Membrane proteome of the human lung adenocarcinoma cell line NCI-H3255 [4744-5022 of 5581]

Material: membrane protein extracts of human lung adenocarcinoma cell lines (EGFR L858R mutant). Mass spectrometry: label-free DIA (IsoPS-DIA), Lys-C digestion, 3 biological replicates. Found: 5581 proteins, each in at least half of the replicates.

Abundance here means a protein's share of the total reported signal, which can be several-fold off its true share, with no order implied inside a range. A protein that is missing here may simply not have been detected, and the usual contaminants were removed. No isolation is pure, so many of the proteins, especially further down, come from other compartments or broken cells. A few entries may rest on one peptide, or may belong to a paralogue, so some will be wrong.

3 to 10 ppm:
gene name	protein name	annotated in
AASS	Alpha-aminoadipic semialdehyde synthase, mitochondrial	mitochondrion
AATF	Protein AATF	nucleus and nucleolus
ABCA5	Cholesterol transporter ABCA5	Golgi and lysosome
ABCB1	ATP-dependent translocase ABCB1	cell membrane and apical cell membrane
ABCG1	ATP-binding cassette sub-family G member 1	endoplasmic reticulum and Golgi
ACAD11	Acyl-CoA dehydrogenase family member 11	peroxisome and mitochondrion
ACE	Angiotensin-converting enzyme	cell membrane and cytoplasm
ACOT7	Cytosolic acyl coenzyme A thioester hydrolase	cytoplasm and cytosol
ADIPOR2	Adiponectin receptor protein 2	cell membrane
ADSS1	Adenylosuccinate synthetase isozyme 1	cytoplasm
AFG2B	ATPase family gene 2 protein homolog B	cytoplasm and cytoskeleton
AGL	Glycogen debranching enzyme	cytoplasm
AGO3/AGO4/AGO2/…	Protein argonaute-3	cytoplasm and p-body
AK3	GTP:AMP phosphotransferase AK3, mitochondrial	mitochondrion
ALDH7A1	Alpha-aminoadipic semialdehyde dehydrogenase	cytoplasm and cytosol
ALG13	UDP-N-acetylglucosamine transferase subunit ALG13	endoplasmic reticulum
AMACR	Alpha-methylacyl-CoA racemase	peroxisome and mitochondrion
ANAPC5	Anaphase-promoting complex subunit 5	nucleus and cytoplasm
APBB2	Amyloid beta precursor protein binding family B member 2	endoplasmic reticulum and Golgi
APOO	MICOS complex subunit MIC26	mitochondrion and secreted
ARFGAP3	ADP-ribosylation factor GTPase-activating protein 3	cytoplasm and Golgi
ARHGAP12	Rho GTPase-activating protein 12	
ARHGEF12	Rho guanine nucleotide exchange factor 12	cytoplasm and membrane
ARHGEF40	Rho guanine nucleotide exchange factor 40	cytoplasm
ARHGEF6	Rho guanine nucleotide exchange factor 6	cell projection and lamellipodium
ARMH3	Armadillo-like helical domain-containing protein 3	Golgi and cytoplasm
ATRX	Transcriptional regulator ATRX	nucleus and chromosome
B3GLCT	Beta-1,3-glucosyltransferase	endoplasmic reticulum
B3GNT5	Lactosylceramide 1,3-N-acetyl-beta-D-glucosaminyltransferase	Golgi
B4GALT6	Beta-1,4-galactosyltransferase 6	Golgi
BDKRB2	B2 bradykinin receptor	cell membrane
BRD4	Bromodomain-containing protein 4	nucleus and chromosome
BST2	Bone marrow stromal antigen 2	Golgi and cell membrane
BTBD9	BTB/POZ domain-containing protein 9	
CCDC186	Coiled-coil domain-containing protein 186	
CD2BP2	CD2 antigen cytoplasmic tail-binding protein 2	cytoplasm and nucleus
CDC16	Cell division cycle protein 16 homolog	cytoplasm and cytoskeleton
CDV3	Protein CDV3 homolog	cytoplasm
CEP89	Centrosomal protein of 89 kDa	cytoplasm and cytosol
CERS4	Ceramide synthase 4	endoplasmic reticulum
CHD2	Chromodomain-helicase-DNA-binding protein 2	nucleus
CHERP	Calcium homeostasis endoplasmic reticulum protein	cytoplasm and perinuclear region
CHST10	Carbohydrate sulfotransferase 10	Golgi
CHST11	Carbohydrate sulfotransferase 11	Golgi
CHTF18	Chromosome transmission fidelity protein 18 homolog	nucleus
CLDN10	Claudin-10	cell junction and tight junction
CLIC2	Chloride intracellular channel protein 2	cytoplasm and membrane
CLPP	ATP-dependent Clp protease proteolytic subunit, mitochondrial	mitochondrion
CNNM1	Metal transporter CNNM1	cell membrane
COG4	Conserved oligomeric Golgi complex subunit 4	cytoplasm and cytosol
COL18A1	Collagen alpha-1(XVIII) chain	secreted and extracellular space
COMMD1	COMM domain-containing protein 1	nucleus and cytoplasm
COMMD8	COMM domain-containing protein 8	cytoplasm and nucleus
CPS1	Carbamoyl-phosphate synthase [ammonia], mitochondrial	mitochondrion and nucleus
CRAT	Carnitine O-acetyltransferase	endoplasmic reticulum and peroxisome
CRYBG3	Very large A-kinase anchor protein	
CRYZ	Quinone oxidoreductase	cytoplasm
CTDSP2	Carboxy-terminal domain RNA polymerase II polypeptide A small phosphatase 2	nucleus
CXorf38	Uncharacterized protein CXorf38	
DCAF8	DDB1- and CUL4-associated factor 8	nucleus and cytoplasm
DDX19B	ATP-dependent RNA helicase DDX19B	cytoplasm and nucleus
DERL3	Derlin-3	endoplasmic reticulum
DGUOK	Deoxyguanosine kinase, mitochondrial	mitochondrion
DHX36	ATP-dependent DNA/RNA helicase DHX36	nucleus and cytoplasm
DHX38	Pre-mRNA-splicing factor ATP-dependent RNA helicase PRP16	nucleus
DMAC2	Distal membrane-arm assembly complex protein 2	mitochondrion
DNAAF5	Dynein axonemal assembly factor 5	cytoplasm and dynein axonemal particle
DOCK1	Dedicator of cytokinesis protein 1	cytoplasm and membrane
ECHDC3	Enoyl-CoA hydratase domain-containing protein 3, mitochondrial	mitochondrion
EFNB2	Ephrin-B2	cell membrane and cell junction
EIF2B5	Translation initiation factor eIF2B subunit epsilon	cytoplasm and cytosol
ERCC6L	DNA excision repair protein ERCC-6-like	chromosome and centromere
ERI3	ERI1 exoribonuclease 3	
ESAM	Endothelial cell-selective adhesion molecule	cell junction and adherens junction
ESF1	ESF1 homolog	nucleus and nucleolus
EXOSC1	Exosome complex component CSL4	nucleus and nucleolus
EXOSC8	Exosome complex component RRP43	cytoplasm and nucleus
EXT1	Exostosin-1	Golgi and endoplasmic reticulum
FASTKD5	FAST kinase domain-containing protein 5, mitochondrial	mitochondrion
FAT4	Protocadherin Fat 4	membrane
FBXL20	F-box/LRR-repeat protein 20	cytoplasm
FCGBP	IgGFc-binding protein	secreted
FRRS1	Ferric-chelate reductase 1	membrane
FRYL	Protein furry homolog-like	
FXYD5	FXYD domain-containing ion transport regulator 5	cell membrane and basolateral cell membrane
GABPA	GA-binding protein alpha chain	nucleus
GCC2	GRIP and coiled-coil domain-containing protein 2	cytoplasm and Golgi
GIGYF2	GRB10-interacting GYF protein 2	
GIT1	ARF GTPase-activating protein GIT1	cytoplasm and synapse
GIT2	ARF GTPase-activating protein GIT2	
GNAO1	Guanine nucleotide-binding protein G(o) subunit alpha	cell membrane and membrane
GOT1	Aspartate aminotransferase, cytoplasmic	cytoplasm
GRAMD1B	Protein Aster-B	endoplasmic reticulum and cell membrane
GRIPAP1	GRIP1-associated protein 1	early endosome membrane and recycling endosome membrane
HACD1	Very-long-chain (3R)-3-hydroxyacyl-CoA dehydratase 1	endoplasmic reticulum
HAUS2	HAUS augmin-like complex subunit 2	cytoplasm and cytoskeleton
HEATR3	HEAT repeat-containing protein 3	
HINT1	Adenosine 5'-monophosphoramidase HINT1	cytoplasm and nucleus
HMGA1	High mobility group protein HMG-I/HMG-Y	nucleus and chromosome
HOOK3	Protein Hook homolog 3	cytoplasm and cytoskeleton
HSD3B7	3 beta-hydroxysteroid dehydrogenase type 7	endoplasmic reticulum
IDH3G	Isocitrate dehydrogenase [NAD] subunit gamma, mitochondrial	mitochondrion
IFIT5	Interferon-induced protein with tetratricopeptide repeats 5	cell projection and ruffle membrane
IFNAR2	Interferon alpha/beta receptor 2	cell membrane and secreted
IL17RA	Interleukin-17 receptor A	cell membrane and secreted
INPP5K	Inositol polyphosphate 5-phosphatase K	endoplasmic reticulum and cytoplasm
ITGA4	Integrin alpha-4	membrane
IWS1	Protein IWS1 homolog	nucleus
JAG1	Protein jagged-1	membrane and cell membrane
JAK2	Tyrosine-protein kinase JAK2	endomembrane system and cytoplasm
KIF16B	Kinesin-like protein KIF16B	cytoplasm and cytoskeleton
KIF22	Kinesin-like protein KIF22	nucleus and cytoplasm
KIF3B	Kinesin-like protein KIF3B	cytoplasm and cytoskeleton
KIFC3	Kinesin-like protein KIFC3	cell junction and adherens junction
KPNA1	Importin subunit alpha-5	cytoplasm and nucleus
KPNA3	Importin subunit alpha-4	cytoplasm and nucleus
KRIT1	Krev interaction trapped protein 1	cytoplasm and cytoskeleton
KYAT3	Kynurenine--oxoglutarate transaminase 3	
L3HYPDH	Trans-3-hydroxy-L-proline dehydratase	
LARP1	La-related protein 1	cytoplasm and cytoplasmic granule
LARP4B	La-related protein 4B	cytoplasm and cytosol
LARS2	Leucine--tRNA ligase, mitochondrial	mitochondrion
LHFPL2	LHFPL tetraspan subfamily member 2 protein	membrane
LIG3	DNA ligase 3	mitochondrion and nucleus
LMBRD1	Lysosomal cobalamin transport escort protein LMBD1	endoplasmic reticulum and lysosome
LPIN2	Phosphatidate phosphatase LPIN2	nucleus and cytoplasm
LPP	Lipoma-preferred partner	nucleus and cytoplasm
LRP8	Low-density lipoprotein receptor-related protein 8	cell membrane and secreted
LRRC41	Leucine-rich repeat-containing protein 41	
LRRFIP1	Leucine-rich repeat flightless-interacting protein 1	nucleus and cytoplasm
LSM14A	Protein LSM14 homolog A	cytoplasm and p-body
LSM4	U6 snRNA-associated Sm-like protein LSm4	nucleus
LY75	Lymphocyte antigen 75	membrane
LYRM4	LYR motif-containing protein 4	mitochondrion and nucleus
MAD1L1	Mitotic spindle assembly checkpoint protein MAD1	nucleus and chromosome
MBD4	Methyl-CpG-binding domain protein 4	nucleus
MED12	Mediator of RNA polymerase II transcription subunit 12	nucleus
MEGF8	Multiple epidermal growth factor-like domains protein 8	membrane
METTL2B/METTL2A	tRNA N(3)-cytidine methyltransferase METTL2B	cytoplasm
MINK1	Misshapen-like kinase 1	cytoplasm and postsynaptic density
MRPL32	Large ribosomal subunit protein bL32m	mitochondrion
MRRF	Ribosome-recycling factor, mitochondrial	mitochondrion
MSTO1	Protein misato homolog 1	mitochondrion and cytoplasm
MTERF3	Transcription termination factor 3, mitochondrial	mitochondrion
MTFP1	Mitochondrial fission process protein 1	mitochondrion
MTHFD2	Bifunctional methylenetetrahydrofolate dehydrogenase/cyclohydrolase, mitochondrial	mitochondrion
NAXE	NAD(P)H-hydrate epimerase	mitochondrion and secreted
NCAPH	Condensin complex subunit 2	nucleus and cytoplasm
NCDN	Neurochondrin	cytoplasm and cytosol
NCK1	SH2/SH3 adapter protein NCK1	cytoplasm and endoplasmic reticulum
NCOA5	Nuclear receptor coactivator 5	nucleus
NDUFA13	NADH dehydrogenase [ubiquinone] 1 alpha subcomplex subunit 13	mitochondrion and nucleus
NDUFS6	NADH dehydrogenase [ubiquinone] iron-sulfur protein 6, mitochondrial	mitochondrion
NECTIN4	Nectin-4	cell membrane and cell junction
NMT2	Glycylpeptide N-tetradecanoyltransferase 2	cytoplasm and membrane
NOB1	RNA-binding protein NOB1	nucleus
NOL10	Nucleolar protein 10	nucleus and nucleolus
NOP14	Nucleolar protein 14	nucleus and nucleolus
OSBPL11	Oxysterol-binding protein-related protein 11	late endosome membrane and Golgi
OSBPL9	Oxysterol-binding protein-related protein 9	late endosome membrane and Golgi
P4HA2	Prolyl 4-hydroxylase subunit alpha-2	endoplasmic reticulum
PAF1	RNA polymerase II-associated factor 1 homolog	nucleus
PALLD	Palladin	cytoplasm and cytoskeleton
PAXIP1	PAX-interacting protein 1	nucleus and chromosome
PCM1	Pericentriolar material 1 protein	cytoplasm and cytoskeleton
PDP1	[Pyruvate dehydrogenase [acetyl-transferring]]-phosphatase 1, mitochondrial	mitochondrion
PDSS2	All trans-polyprenyl-diphosphate synthase PDSS2	mitochondrion
PEBP1	Phosphatidylethanolamine-binding protein 1	cytoplasm
PECR	Peroxisomal trans-2-enoyl-CoA reductase	peroxisome
PET117	Protein PET117 homolog, mitochondrial	mitochondrion
PFDN6	Prefoldin subunit 6	
PGLS	6-phosphogluconolactonase	cytoplasm
PHF14	PHD finger protein 14	nucleus and chromosome
PHYH	Phytanoyl-CoA dioxygenase, peroxisomal	peroxisome
PITPNA	Phosphatidylinositol transfer protein alpha isoform	cytoplasm and nucleus
PITPNM1	Membrane-associated phosphatidylinositol transfer protein 1	cytoplasm and Golgi
PLCH1	1-phosphatidylinositol 4,5-bisphosphate phosphodiesterase eta-1	cytoplasm and membrane
PLCXD1	PI-PLC X domain-containing protein 1	cytoplasm
PMS2P11	Putative postmeiotic segregation increased 2-like protein 11	
POGLUT1	Protein O-glucosyltransferase 1	endoplasmic reticulum
PPIH	Peptidyl-prolyl cis-trans isomerase H	nucleus and cytoplasm
PPP1R21	Protein phosphatase 1 regulatory subunit 21	early endosome
PPP2R5C	Serine/threonine-protein phosphatase 2A 56 kDa regulatory subunit gamma isoform	nucleus and chromosome
PPP4C	Serine/threonine-protein phosphatase 4 catalytic subunit	cytoplasm and nucleus
PPWD1	Peptidylprolyl isomerase domain and WD repeat-containing protein 1	nucleus
PRCP	Lysosomal Pro-X carboxypeptidase	lysosome
RAB39B	Ras-related protein Rab-39B	cell membrane and cytoplasmic vesicle membrane
RAD23A	UV excision repair protein RAD23 homolog A	nucleus
RANBP3	Ran-binding protein 3	cytoplasm and nucleus
RBM47	RNA-binding protein 47	nucleus and cytoplasm
RBM4B/RBM4	RNA-binding protein 4B	nucleus and nucleolus
RDH13	Retinol dehydrogenase 13	mitochondrion
RELA	Transcription factor p65	nucleus and cytoplasm
RELCH	RAB11-binding protein RELCH	recycling endosome and Golgi
RIN3	Ras and Rab interactor 3	cytoplasm and cytoplasmic vesicle
RIPK2	Receptor-interacting serine/threonine-protein kinase 2	cytoplasm and cell membrane
RNF167	E3 ubiquitin-protein ligase RNF167	lysosome and endosome membrane
RPS29	Small ribosomal subunit protein uS14	cytoplasm and cytosol
RPS6KA5	Ribosomal protein S6 kinase alpha-5	nucleus and cytoplasm
RRP9	U3 small nucleolar RNA-interacting protein 2	nucleus and nucleolus
RTN4RL1	Reticulon-4 receptor-like 1	cell membrane and membrane raft
SCAF1	Splicing factor, arginine/serine-rich 19	nucleus
SDAD1	Protein SDA1 homolog	nucleus and nucleolus
SDK2	Protein sidekick-2	cell membrane and synapse
SEMA7A	Semaphorin-7A	cell membrane
SEPTIN3	Neuronal-specific septin-3	cytoplasm and cytoskeleton
SEPTIN5	Septin-5	cytoplasm and cytoskeleton
SERINC5	Serine incorporator 5	cell membrane and cytoplasm
SGSM3	Small G protein signaling modulator 3	cytoplasm
SH3BGRL2	SH3 domain-binding glutamic acid-rich-like protein 2	nucleus
SH3GLB1	Endophilin-B1	cytoplasm and Golgi
SH3KBP1	SH3 domain-containing kinase-binding protein 1	cytoplasm and cytoskeleton
SIL1	Nucleotide exchange factor SIL1	endoplasmic reticulum
SLC25A14	Brain mitochondrial carrier protein 1	mitochondrion
SLC2A13	Proton myo-inositol cotransporter	cell membrane
SLC36A1	Proton-coupled amino acid transporter 1	cell membrane and apical cell membrane
SLC39A14	Metal cation symporter ZIP14	cell membrane and apical cell membrane
SLC41A2	Solute carrier family 41 member 2	cell membrane
SLC6A3	Sodium-dependent dopamine transporter	cell membrane and cell projection
SMG8	Nonsense-mediated mRNA decay factor SMG8	
SMO	Protein smoothened	cell membrane and cell projection
SMPDL3A	Cyclic GMP-AMP phosphodiesterase SMPDL3A	secreted
SNF8	Vacuolar-sorting protein SNF8	cytoplasm and endosome membrane
SNRNP27	U4/U6.U5 small nuclear ribonucleoprotein 27 kDa protein	nucleus
SPAG4	Sperm-associated antigen 4 protein	membrane and cytoplasm
SPAST	Spastin	membrane and endoplasmic reticulum
SPECC1L	Cytospin-A	cytoplasm and cytoskeleton
SPTSSB	Serine palmitoyltransferase small subunit B	endoplasmic reticulum
SRGAP1	SLIT-ROBO Rho GTPase-activating protein 1	
STAM	Signal transducing adapter molecule 1	cytoplasm and early endosome membrane
STAT5B	Signal transducer and activator of transcription 5B	cytoplasm and nucleus
STRIP2	Striatin-interacting protein 2	cytoplasm
STX1A	Syntaxin-1A	cytoplasmic vesicle and secretory vesicle
SULT1A1	Sulfotransferase 1A1	cytoplasm
SUPV3L1	ATP-dependent RNA helicase SUPV3L1, mitochondrial	nucleus and mitochondrion
SYT17	Synaptotagmin-17	membrane
SYTL3	Synaptotagmin-like protein 3	endomembrane system
TADA1	Transcriptional adapter 1	nucleus
TBPL1	TATA box-binding protein-like 1	cytoplasm and nucleus
TCOF1	Treacle protein	nucleus and nucleolus
TEX10	Testis-expressed protein 10	nucleus and nucleoplasm
THADA	tRNA (32-2'-O)-methyltransferase regulator THADA	
THG1L	Probable tRNA(His) guanylyltransferase	cytoplasm and mitochondrion
THOC5	THO complex subunit 5	nucleus and cytoplasm
THRAP3	Thyroid hormone receptor-associated protein 3	nucleus and nucleoplasm
TIAM1	Rho guanine nucleotide exchange factor TIAM1	cell junction and cell membrane
TLCD3A	TLC domain-containing protein 3A	cell membrane
TMC4	Voltage-gated chloride channel TMC4	membrane
TMPRSS13	Transmembrane protease serine 13	cell membrane and secreted
TNK1	Non-receptor tyrosine-protein kinase TNK1	cytoplasm and membrane
TPD52L1	Tumor protein D53	
TRAPPC1	Trafficking protein particle complex subunit 1	Golgi and endoplasmic reticulum
TRIM2	Tripartite motif-containing protein 2	cytoplasm
TRIM65	E3 ubiquitin-protein ligase TRIM65	cytoplasm
TRMT1L	tRNA (guanine(27)-N(2))-dimethyltransferase	nucleus and nucleolus
TSC1	Hamartin	lysosome and cytoplasm
TTF1	Transcription termination factor 1	nucleus and nucleolus
TTI1	TELO2-interacting protein 1 homolog	cytoplasm
UAP1	UDP-N-acetylhexosamine pyrophosphorylase	cytoplasm and cytosol
UBFD1	Ubiquitin domain-containing protein UBFD1	
UBL5	Ubiquitin-like protein 5	cytoplasm and nucleus
UBLCP1	Ubiquitin-like domain-containing CTD phosphatase 1	nucleus
UBR7	Putative E3 ubiquitin-protein ligase UBR7	
USP11	Ubiquitin carboxyl-terminal hydrolase 11	nucleus and cytoplasm
USP30	Ubiquitin carboxyl-terminal hydrolase 30	mitochondrion
VLDLR	Very low-density lipoprotein receptor	cell membrane and membrane
VPS13D	Intermembrane lipid transfer protein VPS13D	
VPS8	Vacuolar protein sorting-associated protein 8 homolog	early endosome
WASF2	Actin-binding protein WASF2	cytoplasm and cytoskeleton
WDR12	Ribosome biogenesis protein WDR12	nucleus and nucleolus
WDR44	WD repeat-containing protein 44	cytoplasm and cytosol
WDR46	WD repeat-containing protein 46	nucleus and nucleolus
WDR48	WD repeat-containing protein 48	nucleus and cytoplasm
WDR59	GATOR2 complex protein WDR59	lysosome
ZC3H15	Zinc finger CCCH domain-containing protein 15	cytoplasm and nucleus
ZFYVE16	Zinc finger FYVE domain-containing protein 16	cytoplasm and early endosome membrane
ZNF638	Zinc finger protein 638	nucleus
ZNFX1	NFX1-type zinc finger-containing protein 1	mitochondrion and cytoplasm
ZPR1	Zinc finger protein ZPR1	nucleus and nucleolus